# ZEAMMB73_Zm00001d028426 40S ribosomal protein S20-1, Zea mays [A0A1D6JW41]

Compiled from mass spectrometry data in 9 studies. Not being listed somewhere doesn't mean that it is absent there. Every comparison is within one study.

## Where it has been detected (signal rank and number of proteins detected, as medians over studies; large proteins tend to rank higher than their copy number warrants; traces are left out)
  root (Zea mays with Herbaspirillum seropedicae) — no. 170 of 1000 (1 study)
  leaf — no. 350 of 1600 (2 studies, 310 to 400)
  leaf (Zea mays with Bipolaris maydis) — no. 300 of 680 (1 study)
  root — no. 560 of 1600 (4 studies, 480 to 700)

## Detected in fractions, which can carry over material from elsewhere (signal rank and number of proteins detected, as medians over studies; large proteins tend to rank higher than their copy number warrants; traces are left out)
  root, soluble fraction — no. 62 of 1100 (1 study)
  leaf, depleted of abundant proteins — no. 520 of 2100 (1 study)

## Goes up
  PEG osmotic stress vs control in tolerant line [leaves of popcorn maize seedlings of the osmotic-tolerant inbred line 1824-2]: 2.7-fold (n=3)
  PEG osmotic stress vs control in sensitive line [leaves of popcorn maize seedlings of the osmotic-sensitive inbred line 1877-3]: 4-fold (n=3)